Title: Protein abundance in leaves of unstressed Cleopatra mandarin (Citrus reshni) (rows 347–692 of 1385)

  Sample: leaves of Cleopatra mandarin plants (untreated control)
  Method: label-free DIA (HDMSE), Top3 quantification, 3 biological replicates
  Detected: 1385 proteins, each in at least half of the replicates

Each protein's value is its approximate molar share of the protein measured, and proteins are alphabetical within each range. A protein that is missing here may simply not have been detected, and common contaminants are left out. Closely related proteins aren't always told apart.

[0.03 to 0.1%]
gene_or_accession	name
NP_001275807.1	Hap3-like protein
NP_001275827.1	Phospholipase d alpha
NP_001275834.1	Chitinase chi1 precursor
NP_001275846.1	Putative thermostable pectinesterase
NP_001275858.1	Ethylene-induced esterase
P49043	Vacuolar-processing enzyme
petD	Cytochrome b6-f complex subunit 4
rpl14	Large ribosomal subunit protein uL14c
rps11	Small ribosomal subunit protein uS11c
rps16	Small ribosomal subunit protein bS16c
rps8	Small ribosomal subunit protein uS8c
THI1	Thiamine thiazole synthase, chloroplastic
XP_006464371.1	Nad-dependent malic enzyme 62 kda isoform, mitochondrial
XP_006464390.2	60s ribosomal protein l37a
XP_006464474.1	Malate dehydrogenase, cytoplasmic-like isoform x1
XP_006464501.1	Probable atp synthase 24 kda subunit, mitochondrial
XP_006464717.1	Protochlorophyllide reductase, chloroplastic
XP_006464740.1	Uncharacterized protein loc102621218
XP_006464969.1	Cbs domain-containing protein cbsx3, mitochondrial
XP_006465346.1	Caffeoyl-coa o-methyltransferase 5-like
XP_006465387.1	Cytochrome c oxidase subunit 5b-1, mitochondrial isoform x2
XP_006465389.2	Cytochrome c1-2, heme protein, mitochondrial-like
XP_006465548.1	Heat shock 70 kda protein 14
XP_006465706.1	profilin-3
XP_006465718.1	Gdsl esterase/lipase apg-like
XP_006465764.1	NADH dehydrogenase ubiquinone 1 alpha subcomplex subunit 6
XP_006465804.1	Alanine aminotransferase 2, mitochondrial
XP_006465805.1	Proteasome subunit alpha type-5
XP_006465892.1	Proteasome subunit alpha type-6
XP_006465995.1	Eukaryotic initiation factor 4a-8 isoform x1
XP_006466286.1	14-3-3-like protein gf14 kappa isoform x1
XP_006466391.1	Malate dehydrogenase, glyoxysomal
XP_006466394.1	Tubulin alpha chain
XP_006466433.1	60s ribosomal protein l26-1
XP_006466502.1	Subtilisin-like protease sbt1.7
XP_006466586.1	Caffeoyl-coa o-methyltransferase-like
XP_006466642.1	Patatin-like protein 5
XP_006466784.1	Succinate dehydrogenase ubiquinone flavoprotein subunit, mitochondrial
XP_006466861.1	Peroxidase 72
XP_006466877.1	Thioredoxin h-type
XP_006466909.1	Probable serine protease eda2
XP_006467009.1	Aspartyl protease family protein 1
XP_006467022.1	Aconitate hydratase 1
XP_006467060.1	Probable acyl-activating enzyme 2
XP_006467339.1	Fumarylacetoacetase
XP_006467367.2	Plastid-lipid-associated protein, chloroplastic
XP_006467612.1	Uncharacterized protein loc102627312
XP_006467672.1	Gdsl esterase/lipase at5g45910
XP_006468078.1	Csc1-like protein erd4
XP_006468216.2	non-classical arabinogalactan protein 31-like
XP_006468269.1	photosystem I reaction center subunit psaK, chloroplastic
XP_006468308.1	Ferredoxin--nadp reductase, root isozyme, chloroplastic
XP_006468333.1	Tubulin beta chain
XP_006468478.1	Alpha-glucosidase
XP_006468602.1	Plasma membrane-associated cation-binding protein 1
XP_006468780.1	Fructose-bisphosphate aldolase 3, chloroplastic
XP_006468808.1	Alpha-l-fucosidase 1-like
XP_006468875.1	V-type proton atpase subunit c
XP_006468899.1	Cytochrome b-c1 complex subunit rieske-4, mitochondrial-like
XP_006468991.1	Aspartate aminotransferase, mitochondrial-like
XP_006469071.1	Fasciclin-like arabinogalactan protein 13
XP_006469140.1	Isoflavone reductase homolog pcber-like isoform x2
XP_006469215.1	Pectinesterase
XP_006469316.1	Phosphoglucomutase, cytoplasmic
XP_006469342.1	Photosystem i reaction center subunit xi, chloroplastic
XP_006469451.1	Fasciclin-like arabinogalactan protein 2
XP_006469550.1	fasciclin-like arabinogalactan protein 7
XP_006469561.1	glycine-rich protein-like
XP_006469671.1	Dihydrolipoyllysine-residue succinyltransferase component of 2-oxoglutarate dehydrogenase complex 1, mitochondrial-like isoform x1
XP_006469674.1	L-ascorbate oxidase homolog isoform X3
XP_006469689.1	50s ribosomal protein l6, chloroplastic
XP_006469826.1	Protein thylakoid formation1, chloroplastic
XP_006469925.1	60S ribosomal protein L14-1-like
XP_006469942.1	succinate dehydrogenase ubiquinone iron-sulfur subunit 2, mitochondrial
XP_006469979.1	Prohibitin-3, mitochondrial
XP_006470286.1	Glutaredoxin-like
XP_006470306.1	Adp-ribosylation factor 1
XP_006470331.1	Protease do-like 1, chloroplastic isoform x2
XP_006470346.1	Formate dehydrogenase, mitochondrial
XP_006470350.1	Peptidyl-prolyl cis-trans isomerase cyp38, chloroplastic isoform x1
XP_006470414.1	5-methyltetrahydropteroyltriglutamate--homocysteine methyltransferase
XP_006470436.1	L-ascorbate oxidase-like
XP_006471255.1	Nascent polypeptide-associated complex subunit alpha-like protein 1
XP_006471373.1	60s acidic ribosomal protein p2a-like
XP_006471422.1	Protein in2-1 homolog b-like
XP_006471524.1	Plastid lipid-associated protein 3, chloroplastic isoform x1
XP_006471673.1	Gdp-mannose 3,5-epimerase 1
XP_006471739.1	Cysteine synthase
XP_006471940.1	histone H2AX
XP_006472018.1	mannosylglycoprotein endo-beta-mannosidase isoform X2
XP_006472074.1	Probable histone h2a.5
XP_006472126.1	Probable mediator of rna polymerase ii transcription subunit 37b
XP_006472289.2	Adenine phosphoribosyltransferase 1-like isoform x1
XP_006472507.1	14-3-3-like protein b
XP_006472526.1	Glutathione transferase gst 23-like
XP_006472582.1	Protein exordium-like
XP_006472594.1	14-3-3 protein 7
XP_006472814.1	Proteasome subunit beta type-3-a
XP_006473096.1	Peroxidase 12
XP_006473109.1	40s ribosomal protein s18
XP_006473192.1	50s ribosomal protein l21, chloroplastic
XP_006473247.1	Patellin-3
XP_006473373.1	Uncharacterized protein loc102624674
XP_006473528.1	Gamma carbonic anhydrase 1, mitochondrial
XP_006473673.1	Endoplasmin homolog
XP_006473732.1	Glutathione s-transferase-like
XP_006473741.2	Prolyl endopeptidase-like
XP_006473758.1	Atp-dependent zinc metalloprotease ftsh, chloroplastic
XP_006473782.1	1,4-alpha-glucan-branching enzyme 1, chloroplastic/amyloplastic-like isoform X5
XP_006473783.1	Small nuclear ribonucleoprotein smd3b
XP_006473868.1	Pyrophosphate--fructose 6-phosphate 1-phosphotransferase subunit alpha
XP_006473976.1	Nadp-dependent glyceraldehyde-3-phosphate dehydrogenase
XP_006474046.1	V-type proton ATPase subunit D
XP_006474142.1	Xylose isomerase
XP_006474288.1	60s ribosomal protein l7-2
XP_006474428.1	eukaryotic initiation factor 4A-11 isoform X2
XP_006474557.1	Probable pectinesterase/pectinesterase inhibitor 12
XP_006474580.1	Sucrose synthase
XP_006474714.1	40s ribosomal protein s29
XP_006474715.1	Protein strictosidine synthase-like 4-like
XP_006474761.1	Photosystem i reaction center subunit v, chloroplastic
XP_006475009.1	glucan endo-1,3-beta-glucosidase 12
XP_006475035.1	Aspartic proteinase a1
XP_006475256.1	Multiple organellar rna editing factor 9, chloroplastic
XP_006475296.1	Histone h2a.6
XP_006475335.1	Proteasome subunit alpha type-2-a
XP_006475338.1	Thiosulfate/3-mercaptopyruvate sulfurtransferase 1, mitochondrial isoform x1
XP_006475476.1	Nucleosome assembly protein 1,3 isoform x2
XP_006475562.1	60s ribosomal protein l9
XP_006475680.1	Probable lactoylglutathione lyase, chloroplastic
XP_006475811.1	Nadh-cytochrome b5 reductase-like protein
XP_006475839.1	embryo-specific protein ATS3A isoform X2
XP_006476261.1	50s ribosomal protein l11, chloroplastic
XP_006476374.1	Udp-glucose 4-epimerase gepi48-like
XP_006476377.1	Nucleoside diphosphate kinase iii, chloroplastic/mitochondrial-like
XP_006476478.1	Reticulon-like protein b2
XP_006476500.1	Monodehydroascorbate reductase, chloroplastic/mitochondrial
XP_006476504.1	Heat shock protein 83-like
XP_006476548.1	Probable aquaporin pip1-2
XP_006476776.1	1-deoxy-D-xylulose 5-phosphate reductoisomerase, chloroplastic
XP_006476827.1	heme-binding protein 2-like
XP_006476999.1	Adenylate kinase 4
XP_006477015.1	Elongation factor 1-delta 1
XP_006477112.1	Rgg repeats nuclear rna binding protein a isoform x1
XP_006477256.1	Elongation factor g-2, chloroplastic
XP_006477460.1	Malate dehydrogenase, chloroplastic
XP_006477669.1	Atp synthase subunit gamma, mitochondrial
XP_006477708.1	Udp-arabinopyranose mutase 3
XP_006477853.1	Gamma-glutamyl hydrolase 2-like
XP_006477979.1	Probable glutathione s-transferase
XP_006478015.1	Probable glutathione s-transferase
XP_006478166.1	Cytochrome c1-2, heme protein, mitochondrial isoform x1
XP_006478246.1	Uncharacterized protein loc102619889 isoform x1
XP_006478435.1	Probable lrr receptor-like serine/threonine-protein kinase at4g36180
XP_006478488.2	Uncharacterized protein loc102624690
XP_006478491.1	Guanosine nucleotide diphosphate dissociation inhibitor 2
XP_006478513.1	Methylenetetrahydrofolate reductase 2-like
XP_006478593.1	Endochitinase ep3-like
XP_006478599.1	Membrane-associated 30 kda protein, chloroplastic
XP_006478751.1	60s ribosomal protein l38
XP_006479048.1	Apyrase 2
XP_006479093.1	Nadph-dependent aldehyde reductase-like protein, chloroplastic
XP_006479409.1	Alcohol dehydrogenase class-3
XP_006479578.1	40s ribosomal protein s15-4
XP_006480012.1	Fumarate hydratase 1, mitochondrial
XP_006480049.2	Protein disulfide-isomerase like 2-1
XP_006480183.1	26s proteasome regulatory subunit 4 homolog a
XP_006480324.1	Rhicadhesin receptor
XP_006480336.1	Pectin acetylesterase 10-like
XP_006480359.1	40s ribosomal protein s3a
XP_006480432.1	Isopentenyl-diphosphate delta-isomerase i
XP_006480440.1	Thioredoxin f-type, chloroplastic-like
XP_006480461.1	S-norcoclaurine synthase 2
XP_006480546.1	Glutathione s-transferase l3-like
XP_006480549.1	Glutathione s-transferase l3-like
XP_006480695.1	Phosphoglycolate phosphatase 1b, chloroplastic
XP_006480754.1	Histone h2b.4
XP_006480804.1	Actin
XP_006480941.1	60s ribosomal protein l35a-1
XP_006481102.1	40s ribosomal protein s4-2
XP_006481398.1	Tubulin beta chain
XP_006481460.1	60s ribosomal protein l12
XP_006481676.1	40s ribosomal protein s5
XP_006481678.1	40S ribosomal protein S28
XP_006481701.1	Secoisolariciresinol dehydrogenase-like
XP_006481743.1	40s ribosomal protein s14-3
XP_006481924.1	Peptidyl-prolyl cis-trans isomerase fkbp16-4, chloroplastic
XP_006481984.1	Proteasome subunit alpha type-3
XP_006481988.1	Alpha-l-arabinofuranosidase 1-like
XP_006481991.1	Nascent polypeptide-associated complex subunit alpha-like protein 1
XP_006482120.1	Glutamine synthetase nodule isozyme
XP_006482243.1	40s ribosomal protein s7
XP_006482294.1	Allene oxide cyclase, chloroplastic
XP_006482343.1	6-phosphogluconate dehydrogenase, decarboxylating 3-like
XP_006482440.1	auxin transport protein BIG
XP_006482555.1	Aldose 1-epimerase-like
XP_006482726.1	Alpha-1,4 glucan phosphorylase l isozyme, chloroplastic/amyloplastic
XP_006482870.1	Carotenoid 9,10(9',10')-cleavage dioxygenase 1
XP_006482883.1	Atp synthase subunit o, mitochondrial
XP_006482997.1	Annexin d4
XP_006483023.1	Gem-like protein 5
XP_006483268.1	glutathione S-transferase U17-like
XP_006483311.1	Cytochrome b-c1 complex subunit 7-2
XP_006483351.1	Dead-box atp-dependent rna helicase 56
XP_006483462.1	Nadp-dependent glyceraldehyde-3-phosphate dehydrogenase
XP_006483797.1	Mlp-like protein 423
XP_006483898.1	Ubiquitin-40s ribosomal protein s27a
XP_006484037.1	Glyceraldehyde-3-phosphate dehydrogenase gapc1, cytosolic
XP_006484084.1	60s ribosomal protein l17-2
XP_006484108.1	Non-specific lipid transfer protein gpi-anchored 1
XP_006484235.1	Probable udp-arabinopyranose mutase 2
XP_006484274.1	Heat shock protein 90-5, chloroplastic
XP_006484295.1	6-phosphogluconate dehydrogenase, decarboxylating 3
XP_006484480.1	mitochondrial import receptor subunit TOM40-1
XP_006484516.1	Thioredoxin x, chloroplastic
XP_006484538.1	Serine carboxypeptidase-like 35
XP_006484542.1	Photosystem ii stability/assembly factor hcf136, chloroplastic isoform x1
XP_006484596.1	Alcohol dehydrogenase-like 2
XP_006484760.1	50s ribosomal protein l3, chloroplastic
XP_006484806.1	Peptidyl-prolyl cis-trans isomerase fkbp62
XP_006485059.1	Calnexin homolog
XP_006485097.1	Probable alpha-mannosidase at5g13980 isoform x3
XP_006485181.1	Protein strictosidine synthase-like 4-like
XP_006485587.1	Serine carboxypeptidase-like
XP_006485805.1	40s ribosomal protein s7
XP_006485837.1	Caffeic acid 3-o-methyltransferase-like
XP_006485903.1	Elongation factor 1-alpha
XP_006485914.1	Methylesterase 1-like
XP_006486023.1	Beta-hexosaminidase 1 isoform x1
XP_006486048.1	Psbp-like protein 1, chloroplastic
XP_006486101.1	Actin
XP_006486126.1	Hydroxyacylglutathione hydrolase cytoplasmic
XP_006486127.1	cytochrome b-c1 complex subunit 8
XP_006486128.1	60s ribosomal protein l10
XP_006486178.1	Superoxide dismutase mn, mitochondrial
XP_006486297.1	Clathrin heavy chain 1
XP_006486398.1	Ribulose bisphosphate carboxylase/oxygenase activase, chloroplastic isoform x2
XP_006486723.1	Probable aquaporin pip2-8
XP_006487019.1	cyclase-like protein 2
XP_006487035.1	Polyadenylate-binding protein 2-like
XP_006487042.1	40s ribosomal protein s16
XP_006487080.1	Probable carboxylesterase 12
XP_006487115.1	Methylcrotonoyl-coa carboxylase beta chain, mitochondrial isoform x1
XP_006487137.1	glycine-rich RNA-binding protein-like
XP_006487208.1	Isoflavone reductase homolog pcber-like
XP_006487218.1	40s ribosomal protein s25-2
XP_006487264.1	Nadp-dependent d-sorbitol-6-phosphate dehydrogenase-like
XP_006487370.1	Probable beta-d-xylosidase 5
XP_006487431.1	Probable amidase at4g34880
XP_006487572.1	uncharacterized protein At4g14100-like
XP_006487939.1	60s ribosomal protein l10a-3
XP_006488039.1	Cell division cycle protein 48 homolog
XP_006488094.1	60s ribosomal protein l12
XP_006488105.2	4-hydroxy-3-methylbut-2-en-1-yl diphosphate synthase (ferredoxin), chloroplastic
XP_006488144.1	Proteasome subunit beta type-4
XP_006488326.1	outer envelope pore protein 16, chloroplastic
XP_006488418.1	Universal stress protein phos32-like
XP_006488428.1	18.1 kda class i heat shock protein
XP_006488467.1	Alpha-glucan phosphorylase 2, cytosolic
XP_006488528.1	Peptidyl-prolyl cis-trans isomerase cyp20-1
XP_006488552.1	Ran-binding protein 1 homolog a-like
XP_006488790.1	30s ribosomal protein s1, chloroplastic
XP_006488813.1	cell wall / vacuolar inhibitor of fructosidase 1-like
XP_006488930.1	Tubulin alpha-1 chain
XP_006489055.1	60s ribosomal protein l22-2-like
XP_006489280.1	endo-1,3,1,4-beta-D-glucanase
XP_006489296.1	Basic 7s globulin-like
XP_006489340.1	40s ribosomal protein s16
XP_006489371.1	Primary amine oxidase 2-like
XP_006489494.1	Acylamino-acid-releasing enzyme
XP_006489520.1	40s ribosomal protein s15-4
XP_006489702.1	60s ribosomal protein l14-2
XP_006489799.1	3-ketoacyl-coa thiolase 2, peroxisomal
XP_006489870.1	S-formylglutathione hydrolase
XP_006490024.1	Peptide methionine sulfoxide reductase a1
XP_006490090.1	21 kda protein
XP_006490093.1	21 kda protein-like
XP_006490240.1	40s ribosomal protein s13
XP_006490248.1	Enolase-like isoform x2
XP_006490268.1	embryo-specific protein ATS3B-like
XP_006490276.1	Subtilisin-like protease sbt1.3
XP_006490285.1	Carboxylesterase 1-like
XP_006490305.1	Sorbitol dehydrogenase isoform x4
XP_006490370.1	Membrane steroid-binding protein 2
XP_006490393.1	tubulin beta-1 chain
XP_006490495.1	Elongation factor 2
XP_006490629.1	40s ribosomal protein s10-1
XP_006490927.1	Proteasome subunit beta type-1
XP_006491046.1	Nad-dependent malic enzyme 59 kda isoform, mitochondrial
XP_006491065.1	Remorin isoform x1
XP_006491177.1	50s ribosomal protein l5, chloroplastic
XP_006491252.1	Rhodanese-like domain-containing protein 4, chloroplastic isoform x2
XP_006491337.1	Cytochrome b5
XP_006491592.1	Sorbitol dehydrogenase-like
XP_006491749.1	Acetylornithine deacetylase
XP_006491817.1	Uncharacterized protein loc102607698
XP_006492150.1	Chaperonin cpn60-2, mitochondrial
XP_006492199.1	copper transport protein ATX1
XP_006492343.1	Atp-dependent clp protease proteolytic subunit 5, chloroplastic
XP_006492380.1	Nitrogen regulatory protein p-ii homolog
XP_006492396.1	S-adenosylmethionine synthase 1
XP_006492439.1	Pectin acetylesterase 6-like
XP_006492530.1	Selenium-binding protein 3
XP_006492570.1	Stromal 70 kda heat shock-related protein, chloroplastic
XP_006492657.1	Enoyl-acyl-carrier-protein reductase nadh, chloroplastic
XP_006492672.1	Peroxidase 15
XP_006492679.1	Formate--tetrahydrofolate ligase
XP_006492717.1	Ervatamin-c
XP_006492895.1	Rhodanese-like domain-containing protein 9, chloroplastic
XP_006492896.1	Ankyrin repeat domain-containing protein 2b-like
XP_006492909.1	Proteasome subunit alpha type-4
XP_006493028.1	Cell division cycle protein 48 homolog
XP_006493198.1	60s acidic ribosomal protein p1 isoform x2
XP_006493207.1	Non-functional nadph-dependent codeinone reductase 2-like
XP_006493288.1	Beta-xylosidase/alpha-l-arabinofuranosidase 2
XP_006493424.1	Succinate--coa ligase adp-forming subunit alpha, mitochondrial
XP_006493453.1	Uncharacterized protein loc102621850
XP_006493458.1	Aspartyl protease family protein at5g10770
XP_006493629.1	Endochitinase ep3-like
XP_006493666.2	Dna damage-repair/toleration protein drt100-like
XP_006493708.1	Glutathione reductase, cytosolic
XP_006493767.1	Glyceraldehyde-3-phosphate dehydrogenase gapcp1, chloroplastic
XP_006494223.1	Elongation factor 1-gamma 3-like
XP_006494575.1	Isocitrate dehydrogenase nadp
XP_006494804.1	peroxidase A2-like
XP_006494810.1	Act domain-containing protein ds12, chloroplastic isoform x2
XP_015380686.1	Peptidyl-prolyl cis-trans isomerase cyp20-3, chloroplastic isoform x3
XP_015383148.2	Low quality protein, 50s ribosomal protein l12, chloroplastic
XP_015385008.1	LOW QUALITY PROTEIN, ATP-dependent 6-phosphofructokinase 6
XP_015385887.1	2-alkenal reductase (nadp(+)-dependent)-like
XP_015387153.1	Leucine-rich repeat protein 1-like
XP_015388282.1	Endochitinase-like
XP_024947899.1	Bifunctional bis(5'-adenosyl)-triphosphatase/adenylylsulfatase fhit-like
XP_024950163.1	Uncharacterized protein loc112496878, partial
XP_024950799.1	Low quality protein, 40s ribosomal protein s2-4, partial
XP_024951727.1	D-3-phosphoglycerate dehydrogenase 3, chloroplastic-like
XP_024952186.1	Serine carboxypeptidase-like 2 isoform x1
XP_024952734.1	Probable aldo-keto reductase 1 isoform x1
XP_024953268.1	eukaryotic initiation factor 4A-2 isoform X1
XP_024955155.1	Protein hothead-like isoform x5
XP_024956554.1	Caffeic acid 3-o-methyltransferase-like, partial
XP_024958197.1	50s ribosomal protein l9, chloroplastic
XP_024958521.1	Bifunctional bis(5'-adenosyl)-triphosphatase/adenylylsulfatase fhit-like
XP_024958601.1	Atp-dependent 6-phosphofructokinase 4, chloroplastic isoform x3
YP_740517.1	Ribosomal protein l2 (chloroplast)
YP_740522.1	Ribosomal protein s7 (chloroplast)